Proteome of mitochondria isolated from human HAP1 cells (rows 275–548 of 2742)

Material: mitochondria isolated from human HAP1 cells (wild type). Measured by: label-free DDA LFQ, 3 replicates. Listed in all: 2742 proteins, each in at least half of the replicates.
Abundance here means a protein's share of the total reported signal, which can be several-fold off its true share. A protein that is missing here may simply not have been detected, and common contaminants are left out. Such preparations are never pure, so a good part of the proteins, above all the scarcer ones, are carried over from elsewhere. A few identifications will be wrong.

| rank | gene name | protein name | abundance (%) | seen in | usual location |
| --- | --- | --- | --- | --- | --- |
| 275 | NDUFA5 | NADH dehydrogenase [ubiquinone] 1 alpha subcomplex subunit 5 | 0.07 | 3/3 | mitochondrion |
| 276 | NFU1 | NFU1 iron-sulfur cluster scaffold homolog, mitochondrial | 0.07 | 3/3 | mitochondrion and cytoplasm |
| 277 | TXNDC5 | Thioredoxin domain-containing protein 5 | 0.07 | 3/3 | endoplasmic reticulum |
| 278 | HACD3 | Very-long-chain (3R)-3-hydroxyacyl-CoA dehydratase 3 | 0.07 | 3/3 | endoplasmic reticulum |
| 279 | MRPL1 | Large ribosomal subunit protein uL1m | 0.07 | 3/3 | mitochondrion |
| 280 | NDUFB5 | NADH dehydrogenase [ubiquinone] 1 beta subcomplex subunit 5, mitochondrial | 0.07 | 3/3 | mitochondrion |
| 281 | CCT3 | T-complex protein 1 subunit gamma | 0.069 | 3/3 | cytoplasm |
| 282 | FDFT1 | Squalene synthase | 0.069 | 3/3 | endoplasmic reticulum |
| 283 | CYB5R3 | NADH-cytochrome b5 reductase 3 | 0.068 | 3/3 | endoplasmic reticulum and mitochondrion |
| 284 | TACO1 | Translational activator of cytochrome c oxidase 1 | 0.068 | 3/3 | mitochondrion |
| 285 | ECH1 | Delta(3,5)-Delta(2,4)-dienoyl-CoA isomerase, mitochondrial | 0.068 | 3/3 | mitochondrion and peroxisome |
| 286 | SLC25A1 | Tricarboxylate transport protein, mitochondrial | 0.068 | 3/3 | mitochondrion |
| 287 | NIPSNAP1 | Protein NipSnap homolog 1 | 0.068 | 3/3 | mitochondrion |
| 288 | ACAD9 | Complex I assembly factor ACAD9, mitochondrial | 0.068 | 3/3 | mitochondrion |
| 289 | DIABLO | Diablo IAP-binding mitochondrial protein | 0.067 | 3/3 | mitochondrion and cytoplasm |
| 290 | COX6B1 | Cytochrome c oxidase subunit 6B1 | 0.067 | 3/3 | mitochondrion |
| 291 | MRPS22 | Small ribosomal subunit protein mS22 | 0.067 | 3/3 | mitochondrion |
| 292 | COA3 | Cytochrome c oxidase assembly factor 3 homolog, mitochondrial | 0.066 | 3/3 | mitochondrion |
| 293 | TBRG4 | FAST kinase domain-containing protein 4 | 0.066 | 3/3 | mitochondrion |
| 294 | CKMT1A | Creatine kinase U-type, mitochondrial | 0.065 | 3/3 | mitochondrion |
| 295 | TOMM7 | Mitochondrial import receptor subunit TOM7 homolog | 0.065 | 3/3 | mitochondrion |
| 296 | ERP29 | Endoplasmic reticulum resident protein 29 | 0.065 | 3/3 | endoplasmic reticulum and melanosome |
| 297 | MRPL3 | Large ribosomal subunit protein uL3m | 0.065 | 3/3 | mitochondrion |
| 298 | RPL35A | Large ribosomal subunit protein eL33 | 0.065 | 3/3 | cytoplasm |
| 299 | MTX2 | Metaxin-2 | 0.065 | 3/3 | mitochondrion |
| 300 | RPL31 | Large ribosomal subunit protein eL31 | 0.064 | 3/3 | cytoplasm |
| 301 | RPL19 | Large ribosomal subunit protein eL19 | 0.063 | 3/3 | cytoplasm |
| 302 | EEF1A2 | Elongation factor 1-alpha 2 | 0.063 | 3/3 | endoplasmic reticulum |
| 303 | FADS2 | Acyl-CoA 6-desaturase | 0.063 | 3/3 | endoplasmic reticulum |
| 304 | RTN4 | Reticulon-4 | 0.062 | 3/3 | endoplasmic reticulum and cell membrane |
| 305 | MFF | Mitochondrial fission factor | 0.062 | 3/3 | mitochondrion and peroxisome |
| 306 | RHOT2 | Mitochondrial Rho GTPase 2 | 0.062 | 3/3 | mitochondrion |
| 307 | RPL12 | Large ribosomal subunit protein uL11 | 0.061 | 3/3 | cytoplasm |
| 308 | SRPRB | Signal recognition particle receptor subunit beta | 0.061 | 3/3 | endoplasmic reticulum |
| 309 | MRPL54 | Large ribosomal subunit protein mL54 | 0.061 | 3/3 | mitochondrion |
| 310 | HLA-A | HLA class I histocompatibility antigen, A alpha chain | 0.06 | 3/3 | cell membrane and endoplasmic reticulum |
| 311 | SSR4 | Translocon-associated protein subunit delta | 0.06 | 3/3 | endoplasmic reticulum |
| 312 | VCP | Transitional endoplasmic reticulum ATPase | 0.06 | 3/3 | cytoplasm and cytosol |
| 313 | TIMM9 | Mitochondrial import inner membrane translocase subunit Tim9 | 0.06 | 3/3 | mitochondrion |
| 314 | RPS15 | Small ribosomal subunit protein uS19 | 0.059 | 3/3 | cytoplasm |
| 315 | GLS | Glutaminase kidney isoform, mitochondrial | 0.059 | 3/3 | mitochondrion and cytoplasm |
| 316 | VAPA | Vesicle-associated membrane protein-associated protein A | 0.059 | 3/3 | endoplasmic reticulum and cell membrane |
| 317 | OPA1 | Dynamin-like GTPase OPA1, mitochondrial | 0.058 | 3/3 |  |
| 318 | RPS11 | Small ribosomal subunit protein uS17 | 0.058 | 3/3 | cytoplasm and nucleus |
| 319 | MRPS10 | Small ribosomal subunit protein uS10m | 0.058 | 3/3 | mitochondrion |
| 320 | GSTP1 | Glutathione S-transferase P | 0.058 | 3/3 | cytoplasm and mitochondrion |
| 321 | BCAP31 | B-cell receptor-associated protein 31 | 0.058 | 3/3 | endoplasmic reticulum |
| 322 | RPL13 | Large ribosomal subunit protein eL13 | 0.058 | 3/3 | cytoplasm |
| 323 | RAB11B | Ras-related protein Rab-11B | 0.058 | 3/3 | recycling endosome membrane and cytoplasmic vesicle |
| 324 | CLPB | Mitochondrial disaggregase | 0.058 | 3/3 | mitochondrion |
| 325 | CISD1 | CDGSH iron-sulfur domain-containing protein 1 | 0.058 | 3/3 | mitochondrion |
| 326 | MRPS31 | Small ribosomal subunit protein mS31 | 0.058 | 3/3 | mitochondrion |
| 327 | IARS2 | Isoleucine--tRNA ligase, mitochondrial | 0.058 | 3/3 | mitochondrion |
| 328 | ATAD1 | Outer mitochondrial transmembrane helix translocase | 0.057 | 3/3 | mitochondrion and peroxisome |
| 329 | NDUFS7 | NADH dehydrogenase [ubiquinone] iron-sulfur protein 7, mitochondrial | 0.057 | 3/3 | mitochondrion |
| 330 | RPS18 | Small ribosomal subunit protein uS13 | 0.057 | 3/3 | cytoplasm |
| 331 | RAN | GTP-binding nuclear protein Ran | 0.057 | 3/3 | nucleus and cytoplasm |
| 332 | NT5DC2 | 5'-nucleotidase domain-containing protein 2 | 0.057 | 3/3 | cytoplasm |
| 333 | IDH2 | Isocitrate dehydrogenase [NADP], mitochondrial | 0.056 | 3/3 | mitochondrion |
| 334 | RPS4X | Small ribosomal subunit protein eS4, X isoform | 0.056 | 3/3 | cytoplasm and nucleus |
| 335 | MRPL4 | Large ribosomal subunit protein uL4m | 0.056 | 3/3 | mitochondrion |
| 336 | RAB6D/RAB6C | Ras-related protein Rab-6D | 0.056 | 3/3 |  |
| 337 | APOOL | MICOS complex subunit MIC27 | 0.056 | 3/3 | mitochondrion |
| 338 | PRDX4 | Peroxiredoxin-4 | 0.056 | 3/3 | cytoplasm and endoplasmic reticulum |
| 339 | NDUFS2 | NADH dehydrogenase [ubiquinone] iron-sulfur protein 2, mitochondrial | 0.055 | 3/3 | mitochondrion |
| 340 | TIMM13 | Mitochondrial import inner membrane translocase subunit Tim13 | 0.055 | 3/3 | mitochondrion |
| 341 | RPL10A | Large ribosomal subunit protein uL1 | 0.055 | 3/3 | cytoplasm |
| 342 | SUCLG2 | Succinate--CoA ligase [GDP-forming] subunit beta, mitochondrial | 0.055 | 3/3 | mitochondrion |
| 343 | RCN2 | Reticulocalbin-2 | 0.055 | 3/3 | endoplasmic reticulum |
| 344 | LAP3 | Cytosol aminopeptidase | 0.055 | 3/3 | cytoplasm |
| 345 | RAC1/RAC3/RAC2 | Ras-related C3 botulinum toxin substrate 1 | 0.055 | 3/3 | cell membrane and melanosome |
| 346 | ATP5MF | ATP synthase F(0) complex subunit f, mitochondrial | 0.055 | 3/3 | mitochondrion |
| 347 | MRPL41 | Large ribosomal subunit protein mL41 | 0.055 | 3/3 | mitochondrion |
| 348 | RPS19 | Small ribosomal subunit protein eS19 | 0.055 | 3/3 | cytoplasm and nucleus |
| 349 | MT-CO2 | Cytochrome c oxidase subunit 2 | 0.054 | 3/3 | mitochondrion |
| 350 | MRPL9 | Large ribosomal subunit protein bL9m | 0.054 | 3/3 | mitochondrion |
| 351 | MRPL49 | Large ribosomal subunit protein mL49 | 0.054 | 3/3 | mitochondrion |
| 352 | DNAJA3 | DnaJ homolog subfamily A member 3, mitochondrial | 0.054 | 3/3 | mitochondrion and cytoplasm |
| 353 | SEC61B | Protein transport protein Sec61 subunit beta | 0.054 | 3/3 | endoplasmic reticulum |
| 354 | DHX30 | ATP-dependent RNA helicase DHX30 | 0.054 | 3/3 | cytoplasm and mitochondrion |
| 355 | TXN2 | Thioredoxin, mitochondrial | 0.054 | 3/3 | mitochondrion |
| 356 | HINT2 | Adenosine 5'-monophosphoramidase HINT2 | 0.054 | 3/3 | mitochondrion |
| 357 | ANXA6 | Annexin A6 | 0.054 | 3/3 | cytoplasm and melanosome |
| 358 | CCDC51 | Mitochondrial potassium channel | 0.054 | 3/3 | mitochondrion |
| 359 | FAF2 | FAS-associated factor 2 | 0.054 | 3/3 | cytoplasm and lipid droplet |
| 360 | CPT1A | Carnitine O-palmitoyltransferase 1, liver isoform | 0.053 | 3/3 | mitochondrion |
| 361 | HNRNPK | Heterogeneous nuclear ribonucleoprotein K | 0.053 | 3/3 | cytoplasm and nucleus |
| 362 | MAIP1 | m-AAA protease-interacting protein 1, mitochondrial | 0.053 | 3/3 | mitochondrion |
| 363 | AFG3L2 | Mitochondrial inner membrane m-AAA protease component AFG3L2 | 0.053 | 3/3 | mitochondrion |
| 364 | MRPL2 | Large ribosomal subunit protein uL2m | 0.053 | 3/3 | mitochondrion |
| 365 | MYL12A/MYL12B/MYL9 | Myosin regulatory light chain 12A | 0.053 | 3/3 |  |
| 366 | ANP32A | Acidic leucine-rich nuclear phosphoprotein 32 family member A | 0.052 | 3/3 | nucleus and cytoplasm |
| 367 | MRPL43 | Large ribosomal subunit protein mL43 | 0.052 | 3/3 | mitochondrion |
| 368 | ARL4C | ADP-ribosylation factor-like protein 4C | 0.052 | 2/3 | cell projection and filopodium |
| 369 | RPL24 | Large ribosomal subunit protein eL24 | 0.052 | 3/3 | cytoplasm |
| 370 | YARS2 | Tyrosine--tRNA ligase, mitochondrial | 0.052 | 3/3 | mitochondrion |
| 371 | MYH9 | Myosin-9 | 0.052 | 3/3 | cytoplasm and cytoskeleton |
| 372 | NSDHL | Sterol-4-alpha-carboxylate 3-dehydrogenase, decarboxylating | 0.052 | 3/3 | endoplasmic reticulum and lipid droplet |
| 373 | PMPCB | Mitochondrial-processing peptidase subunit beta | 0.051 | 3/3 | mitochondrion |
| 374 | NDUFAF3 | NADH dehydrogenase [ubiquinone] 1 alpha subcomplex assembly factor 3 | 0.051 | 3/3 | nucleus and mitochondrion |
| 375 | SDHB | Succinate dehydrogenase [ubiquinone] iron-sulfur subunit, mitochondrial | 0.051 | 3/3 | mitochondrion |
| 376 | DAD1 | Dolichyl-diphosphooligosaccharide--protein glycosyltransferase subunit DAD1 | 0.051 | 3/3 | endoplasmic reticulum |
| 377 | PSMA4 | Proteasome subunit alpha type-4 | 0.051 | 3/3 | cytoplasm and nucleus |
| 378 | CLPP | ATP-dependent Clp protease proteolytic subunit, mitochondrial | 0.051 | 3/3 | mitochondrion |
| 379 | MRPL40 | Large ribosomal subunit protein mL40 | 0.05 | 3/3 | mitochondrion |
| 380 | SUCLA2 | Succinate--CoA ligase [ADP-forming] subunit beta, mitochondrial | 0.05 | 3/3 | mitochondrion |
| 381 | NCL | Nucleolin | 0.05 | 3/3 | nucleus and nucleolus |
| 382 | MRPL46 | Large ribosomal subunit protein mL46 | 0.05 | 3/3 | mitochondrion |
| 383 | NDUFAF2 | NADH dehydrogenase [ubiquinone] 1 alpha subcomplex assembly factor 2 | 0.05 | 3/3 | mitochondrion |
| 384 | MRPL32 | Large ribosomal subunit protein bL32m | 0.05 | 3/3 | mitochondrion |
| 385 | LYRM7 | Complex III assembly factor LYRM7 | 0.05 | 3/3 | mitochondrion |
| 386 | COX7A2L | Cytochrome c oxidase subunit 7A2-like, mitochondrial | 0.05 | 3/3 | mitochondrion |
| 387 | TMX1 | Thioredoxin-related transmembrane protein 1 | 0.05 | 3/3 | endoplasmic reticulum and mitochondrion |
| 388 | MRPS2 | Small ribosomal subunit protein uS2m | 0.05 | 3/3 | mitochondrion |
| 389 | VAPB | Vesicle-associated membrane protein-associated protein B/C | 0.049 | 3/3 | endoplasmic reticulum |
| 390 | HNRNPH1 | Heterogeneous nuclear ribonucleoprotein H | 0.049 | 3/3 | nucleus and nucleoplasm |
| 391 | FNDC3A | Fibronectin type-III domain-containing protein 3A | 0.049 | 3/3 | Golgi |
| 392 | SERBP1 | SERPINE1 mRNA-binding protein 1 | 0.049 | 3/3 | cytoplasm and nucleus |
| 393 | LAMTOR1 | Ragulator complex protein LAMTOR1 | 0.049 | 3/3 | lysosome and late endosome membrane |
| 394 | MTX1 | Metaxin-1 | 0.049 | 3/3 | membrane and mitochondrion |
| 395 | HSPB1 | Heat shock protein beta-1 | 0.049 | 3/3 | cytoplasm and nucleus |
| 396 | MARCKS | Myristoylated alanine-rich C-kinase substrate | 0.049 | 3/3 | cell membrane and cytoplasm |
| 397 | NDUFB6 | NADH dehydrogenase [ubiquinone] 1 beta subcomplex subunit 6 | 0.049 | 3/3 | mitochondrion |
| 398 | RPL9 | Large ribosomal subunit protein uL6 | 0.049 | 3/3 | cytoplasm |
| 399 | GNAS | Guanine nucleotide-binding protein G(s) subunit alpha isoforms XLas | 0.049 | 3/3 | cell membrane and apical cell membrane |
| 400 | DECR1 | 2,4-dienoyl-CoA reductase [(3E)-enoyl-CoA-producing], mitochondrial | 0.049 | 3/3 | mitochondrion |
| 401 | MRPL19 | Large ribosomal subunit protein bL19m | 0.048 | 3/3 | mitochondrion |
| 402 | SEPTIN2 | Septin-2 | 0.048 | 3/3 | cytoplasm and cytoskeleton |
| 403 | XRCC5 | X-ray repair cross-complementing protein 5 | 0.048 | 3/3 | nucleus and nucleolus |
| 404 | TMPO | Lamina-associated polypeptide 2, isoform alpha | 0.048 | 3/3 | nucleus and chromosome |
| 405 | IPO5 | Importin-5 | 0.048 | 3/3 | cytoplasm and nucleus |
| 406 | ATP1B3 | Sodium/potassium-transporting ATPase subunit beta-3 | 0.048 | 3/3 | apical cell membrane and basolateral cell membrane |
| 407 | MRPS7 | Small ribosomal subunit protein uS7m | 0.048 | 3/3 | mitochondrion |
| 408 | ABCB7 | Iron-sulfur clusters transporter ABCB7, mitochondrial | 0.048 | 3/3 | mitochondrion |
| 409 | TIMM8A | Mitochondrial import inner membrane translocase subunit Tim8 A | 0.047 | 3/3 | mitochondrion |
| 410 | OGDH | 2-oxoglutarate dehydrogenase complex component E1 | 0.047 | 3/3 | mitochondrion and nucleus |
| 411 | PA2G4 | Proliferation-associated protein 2G4 | 0.047 | 3/3 | cytoplasm and nucleus |
| 412 | POR | NADPH--cytochrome P450 reductase | 0.047 | 3/3 | endoplasmic reticulum |
| 413 | MRPS27 | Small ribosomal subunit protein mS27 | 0.047 | 3/3 | cytoplasm and mitochondrion |
| 414 | NDUFA7 | NADH dehydrogenase [ubiquinone] 1 alpha subcomplex subunit 7 | 0.047 | 3/3 | mitochondrion |
| 415 | NME4 | Nucleoside diphosphate kinase, mitochondrial | 0.046 | 3/3 | mitochondrion |
| 416 | MRPS25 | Small ribosomal subunit protein mS25 | 0.046 | 3/3 | mitochondrion |
| 417 | HSDL2 | Hydroxysteroid dehydrogenase-like protein 2 | 0.046 | 3/3 | peroxisome and mitochondrion |
| 418 | HNRNPA3 | Heterogeneous nuclear ribonucleoprotein A3 | 0.046 | 3/3 | nucleus |
| 419 | MRPL57 | Large ribosomal subunit protein mL63 | 0.046 | 3/3 | mitochondrion |
| 420 | TMEM70 | Transmembrane protein 70, mitochondrial | 0.046 | 3/3 | mitochondrion |
| 421 | TMEM109 | Voltage-gated monoatomic cation channel TMEM109 | 0.046 | 3/3 | nucleus and endoplasmic reticulum |
| 422 | VAT1 | Synaptic vesicle membrane protein VAT-1 homolog | 0.045 | 3/3 | cytoplasm and mitochondrion |
| 423 | MRPL39 | Large ribosomal subunit protein mL39 | 0.045 | 3/3 | mitochondrion |
| 424 | SEPTIN7 | Septin-7 | 0.045 | 3/3 | cytoplasm and chromosome |
| 425 | PTGES2 | Prostaglandin E synthase 2 | 0.045 | 3/3 | Golgi and cytoplasm |
| 426 | MRPL24 | Large ribosomal subunit protein uL24m | 0.045 | 3/3 | mitochondrion |
| 427 | NDUFA6 | NADH dehydrogenase [ubiquinone] 1 alpha subcomplex subunit 6 | 0.045 | 3/3 | mitochondrion |
| 428 | EIF5A/EIF5AL1 | Eukaryotic translation initiation factor 5A-1 | 0.045 | 3/3 | cytoplasm and nucleus |
| 429 | RALA | Ras-related protein Ral-A | 0.044 | 3/3 | cell membrane and cleavage furrow |
| 430 | RPS16 | Small ribosomal subunit protein uS9 | 0.044 | 3/3 | cytoplasm and nucleus |
| 431 | PRDX2 | Peroxiredoxin-2 | 0.044 | 3/3 | cytoplasm |
| 432 | SND1 | Staphylococcal nuclease domain-containing protein 1 | 0.044 | 3/3 | cytoplasm and nucleus |
| 433 | GSTK1 | Glutathione S-transferase kappa 1 | 0.044 | 3/3 | peroxisome |
| 434 | MRPL13 | Large ribosomal subunit protein uL13m | 0.044 | 3/3 | mitochondrion |
| 435 | CALU | Calumenin | 0.044 | 3/3 | endoplasmic reticulum and Golgi |
| 436 | PTCD3 | Small ribosomal subunit protein mS39 | 0.044 | 3/3 | mitochondrion |
| 437 | HM13 | Signal peptide peptidase | 0.044 | 3/3 | endoplasmic reticulum and membrane |
| 438 | TECR | Very-long-chain enoyl-CoA reductase | 0.044 | 3/3 | endoplasmic reticulum |
| 439 | POLG | DNA polymerase subunit gamma-1 | 0.044 | 3/3 | mitochondrion |
| 440 | ALDOC | Fructose-bisphosphate aldolase C | 0.044 | 3/3 |  |
| 441 | RMDN3 | Regulator of microtubule dynamics protein 3 | 0.044 | 3/3 | mitochondrion and cytoplasm |
| 442 | MARCKSL1 | MARCKS-related protein | 0.044 | 3/3 | cytoplasm and cytoskeleton |
| 443 | HNRNPL | Heterogeneous nuclear ribonucleoprotein L | 0.043 | 3/3 | nucleus and nucleoplasm |
| 444 | CHCHD4 | Mitochondrial intermembrane space import and assembly protein 40 | 0.043 | 3/3 | mitochondrion |
| 445 | MYDGF | Myeloid-derived growth factor | 0.043 | 3/3 | secreted and endoplasmic reticulum |
| 446 | CTSD | Cathepsin D | 0.043 | 3/3 | lysosome and melanosome |
| 447 | TPT1 | Translationally-controlled tumor protein | 0.043 | 3/3 | cytoplasm |
| 448 | KHDRBS1 | KH domain-containing, RNA-binding, signal transduction-associated protein 1 | 0.043 | 3/3 | nucleus and cytoplasm |
| 449 | UQCC2 | Ubiquinol-cytochrome c reductase complex assembly factor 2 | 0.043 | 3/3 | mitochondrion |
| 450 | FAM136A | Protein FAM136A | 0.042 | 3/3 |  |
| 451 | SAMM50 | Sorting and assembly machinery component 50 homolog | 0.042 | 3/3 | mitochondrion and cytoplasm |
| 452 | HYOU1 | Hypoxia up-regulated protein 1 | 0.042 | 3/3 | endoplasmic reticulum |
| 453 | HNRNPM | Heterogeneous nuclear ribonucleoprotein M | 0.042 | 3/3 | nucleus and nucleolus |
| 454 | FAR1 | Fatty acyl-CoA reductase 1 | 0.042 | 3/3 | peroxisome |
| 455 | HNRNPCL4/HNRNPCL1/HNRNPCL3/… | Heterogeneous nuclear ribonucleoprotein C-like 4 | 0.042 | 3/3 | nucleus |
| 456 | PITRM1 | Presequence protease, mitochondrial | 0.042 | 3/3 | mitochondrion |
| 457 | ISOC2 | Isochorismatase domain-containing protein 2 | 0.042 | 3/3 | cytoplasm and nucleus |
| 458 | FASN | Fatty acid synthase | 0.042 | 3/3 | cytoplasm and melanosome |
| 459 | RAB2A | Ras-related protein Rab-2A | 0.042 | 3/3 | endoplasmic reticulum and melanosome |
| 460 | TIMM17B | Mitochondrial import inner membrane translocase subunit Tim17-B | 0.042 | 3/3 | mitochondrion |
| 461 | DAP3 | Small ribosomal subunit protein mS29 | 0.042 | 3/3 | mitochondrion |
| 462 | MRPS34 | Small ribosomal subunit protein mS34 | 0.042 | 3/3 | mitochondrion |
| 463 | SCD | Stearoyl-CoA desaturase | 0.041 | 3/3 | endoplasmic reticulum |
| 464 | HLA-B | HLA class I histocompatibility antigen, B alpha chain | 0.041 | 3/3 | cell membrane and endoplasmic reticulum |
| 465 | MRPL50 | Large ribosomal subunit protein mL50 | 0.041 | 3/3 | mitochondrion |
| 466 | MT-ATP8 | ATP synthase F(0) complex subunit 8 | 0.041 | 3/3 | mitochondrion |
| 467 | MRPL45 | Large ribosomal subunit protein mL45 | 0.041 | 3/3 | mitochondrion |
| 468 | TAMM41 | Phosphatidate cytidylyltransferase, mitochondrial | 0.041 | 3/3 | mitochondrion |
| 469 | FKBP8 | Peptidyl-prolyl cis-trans isomerase FKBP8 | 0.041 | 3/3 | mitochondrion |
| 470 | DNAJC11 | DnaJ homolog subfamily C member 11 | 0.041 | 3/3 | mitochondrion |
| 471 | CORO7 | Coronin-7 | 0.041 | 3/3 | Golgi and cytoplasmic vesicle |
| 472 | MRPL15 | Large ribosomal subunit protein uL15m | 0.041 | 3/3 | mitochondrion |
| 473 | NDUFS4 | NADH dehydrogenase [ubiquinone] iron-sulfur protein 4, mitochondrial | 0.041 | 3/3 | mitochondrion |
| 474 | PODXL | Podocalyxin | 0.041 | 3/3 | apical cell membrane and cell projection |
| 475 | CPT2 | Carnitine O-palmitoyltransferase 2, mitochondrial | 0.04 | 3/3 | mitochondrion |
| 476 | TMEM33 | Transmembrane protein 33 | 0.04 | 3/3 | endoplasmic reticulum and melanosome |
| 477 | MRPL37 | Large ribosomal subunit protein mL37 | 0.04 | 3/3 | mitochondrion |
| 478 | SARS2 | Serine--tRNA ligase, mitochondrial | 0.04 | 3/3 | mitochondrion |
| 479 | TFRC | Transferrin receptor protein 1 | 0.04 | 3/3 | cell membrane and melanosome |
| 480 | COX15 | Heme A synthase COX15 | 0.04 | 3/3 | mitochondrion |
| 481 | RCC1 | Regulator of chromosome condensation | 0.04 | 3/3 | nucleus and chromosome |
| 482 | CLPTM1 | Putative lipid scramblase CLPTM1 | 0.04 | 3/3 | membrane |
| 483 | RPS24 | Small ribosomal subunit protein eS24 | 0.04 | 3/3 | cytoplasm and nucleus |
| 484 | EPPK1 | Epiplakin | 0.04 | 3/3 | cytoplasm and cytoskeleton |
| 485 | PCBP1 | Poly(rC)-binding protein 1 | 0.04 | 3/3 | nucleus and cytoplasm |
| 486 | SET | Protein SET | 0.039 | 3/3 | cytoplasm and cytosol |
| 487 | HK1 | Hexokinase-1 | 0.039 | 3/3 | mitochondrion and cytoplasm |
| 488 | NDUFAF4 | NADH dehydrogenase [ubiquinone] 1 alpha subcomplex assembly factor 4 | 0.039 | 3/3 | mitochondrion and membrane |
| 489 | LACTB | Serine beta-lactamase-like protein LACTB, mitochondrial | 0.039 | 3/3 | mitochondrion |
| 490 | NDUFB4 | NADH dehydrogenase [ubiquinone] 1 beta subcomplex subunit 4 | 0.039 | 3/3 | mitochondrion |
| 491 | NACA | Nascent polypeptide-associated complex subunit alpha | 0.039 | 3/3 | cytoplasm and nucleus |
| 492 | PEBP1 | Phosphatidylethanolamine-binding protein 1 | 0.039 | 3/3 | cytoplasm |
| 493 | MRPS23 | Small ribosomal subunit protein mS23 | 0.039 | 3/3 | mitochondrion |
| 494 | MRPL22 | Large ribosomal subunit protein uL22m | 0.039 | 3/3 | mitochondrion |
| 495 | OXA1L | Mitochondrial inner membrane protein OXA1L | 0.039 | 3/3 | mitochondrion |
| 496 | SFXN3 | Sideroflexin-3 | 0.039 | 3/3 | mitochondrion |
| 497 | MMGT1 | ER membrane protein complex subunit 5 | 0.039 | 3/3 | endoplasmic reticulum and Golgi |
| 498 | DARS2 | Aspartate--tRNA ligase, mitochondrial | 0.039 | 3/3 | mitochondrion |
| 499 | LAMTOR5 | Ragulator complex protein LAMTOR5 | 0.039 | 3/3 | lysosome and cytoplasm |
| 500 | SEPTIN9 | Septin-9 | 0.038 | 3/3 | cytoplasm and cytoskeleton |
| 501 | ACOT9 | Acyl-coenzyme A thioesterase 9, mitochondrial | 0.038 | 3/3 | mitochondrion |
| 502 | PLGRKT | Plasminogen receptor (KT) | 0.038 | 3/3 | cell membrane |
| 503 | LARS2 | Leucine--tRNA ligase, mitochondrial | 0.038 | 3/3 | mitochondrion |
| 504 | HIBCH | 3-hydroxyisobutyryl-CoA hydrolase, mitochondrial | 0.038 | 3/3 | mitochondrion |
| 505 | ARL8A | ADP-ribosylation factor-like protein 8A | 0.038 | 3/3 | late endosome membrane and lysosome |
| 506 | RPS10/RPS10P5 | Small ribosomal subunit protein eS10 | 0.038 | 3/3 | cytoplasm and nucleus |
| 507 | MRPL14 | Large ribosomal subunit protein uL14m | 0.038 | 3/3 | mitochondrion |
| 508 | MYH10 | Myosin-10 | 0.038 | 3/3 | cell projection and lamellipodium |
| 509 | EZR | Ezrin | 0.038 | 3/3 | apical cell membrane and cell projection |
| 510 | BST2 | Bone marrow stromal antigen 2 | 0.038 | 3/3 | Golgi and cell membrane |
| 511 | STT3A | Dolichyl-diphosphooligosaccharide--protein glycosyltransferase subunit STT3A | 0.038 | 3/3 | endoplasmic reticulum |
| 512 | MICOS13 | MICOS complex subunit MIC13 | 0.037 | 3/3 | mitochondrion |
| 513 | PPA2 | Inorganic pyrophosphatase 2, mitochondrial | 0.037 | 3/3 | mitochondrion |
| 514 | MIX23 | Protein MIX23 | 0.037 | 3/3 |  |
| 515 | VIM | Vimentin | 0.037 | 3/3 | cytoplasm and cytoskeleton |
| 516 | ACSL4 | Long-chain-fatty-acid--CoA ligase 4 | 0.037 | 3/3 | mitochondrion and peroxisome |
| 517 | CRYZ | Quinone oxidoreductase | 0.037 | 3/3 | cytoplasm |
| 518 | NDUFB9 | NADH dehydrogenase [ubiquinone] 1 beta subcomplex subunit 9 | 0.037 | 3/3 | mitochondrion |
| 519 | RCC2 | Protein RCC2 | 0.037 | 3/3 | nucleus and nucleolus |
| 520 | MRPS35 | Small ribosomal subunit protein mS35 | 0.037 | 3/3 | mitochondrion |
| 521 | NIPSNAP2 | Protein NipSnap homolog 2 | 0.036 | 3/3 | mitochondrion |
| 522 | CCT8 | T-complex protein 1 subunit theta | 0.036 | 3/3 | cytoplasm and cytoskeleton |
| 523 | SYNCRIP | Heterogeneous nuclear ribonucleoprotein Q | 0.036 | 3/3 | cytoplasm and microsome |
| 524 | RPS27 | Small ribosomal subunit protein eS27 | 0.036 | 3/3 | cytoplasm and nucleus |
| 525 | MARS2 | Methionine--tRNA ligase, mitochondrial | 0.036 | 3/3 | mitochondrion |
| 526 | CCT2 | T-complex protein 1 subunit beta | 0.036 | 3/3 | cytoplasm |
| 527 | HSD17B12 | Very-long-chain 3-oxoacyl-CoA reductase | 0.036 | 3/3 | endoplasmic reticulum |
| 528 | RPL23 | Large ribosomal subunit protein uL14 | 0.036 | 3/3 | cytoplasm |
| 529 | ESYT1 | Extended synaptotagmin-1 | 0.036 | 3/3 | endoplasmic reticulum and cell membrane |
| 530 | AK3 | GTP:AMP phosphotransferase AK3, mitochondrial | 0.036 | 3/3 | mitochondrion |
| 531 | TOMM5 | Mitochondrial import receptor subunit TOM5 homolog | 0.036 | 3/3 | mitochondrion |
| 532 | PPT1 | Palmitoyl-protein thioesterase 1 | 0.036 | 3/3 | lysosome and secreted |
| 533 | MRPS17 | Small ribosomal subunit protein uS17m | 0.036 | 3/3 | mitochondrion |
| 534 | GPC4 | Glypican-4 | 0.036 | 3/3 | cell membrane and secreted |
| 535 | RPS21 | Small ribosomal subunit protein eS21 | 0.035 | 3/3 | cytoplasm and cytosol |
| 536 | RRBP1 | Ribosome-binding protein 1 | 0.035 | 3/3 | endoplasmic reticulum |
| 537 | SPCS1 | Signal peptidase complex subunit 1 | 0.035 | 3/3 | endoplasmic reticulum |
| 538 | MAVS | Mitochondrial antiviral-signaling protein | 0.035 | 3/3 | mitochondrion and peroxisome |
| 539 | NDUFV2 | NADH dehydrogenase [ubiquinone] flavoprotein 2, mitochondrial | 0.035 | 3/3 | mitochondrion |
| 540 | SOAT1 | Sterol O-acyltransferase 1 | 0.035 | 3/3 | endoplasmic reticulum |
| 541 | DHX9 | ATP-dependent RNA helicase A | 0.035 | 3/3 | nucleus and nucleoplasm |
| 542 | MRRF | Ribosome-recycling factor, mitochondrial | 0.035 | 3/3 | mitochondrion |
| 543 | RPL22L1 | Ribosomal protein eL22-like | 0.035 | 3/3 |  |
| 544 | EEF1G | Elongation factor 1-gamma | 0.035 | 3/3 |  |
| 545 | ABHD10 | Palmitoyl-protein thioesterase ABHD10, mitochondrial | 0.035 | 3/3 | mitochondrion |
| 546 | RPL28 | Large ribosomal subunit protein eL28 | 0.035 | 3/3 | cytoplasm |
| 547 | SCARB2 | Lysosome membrane protein 2 | 0.034 | 3/3 | lysosome |
| 548 | MRPS6 | Small ribosomal subunit protein bS6m | 0.034 | 3/3 | mitochondrion |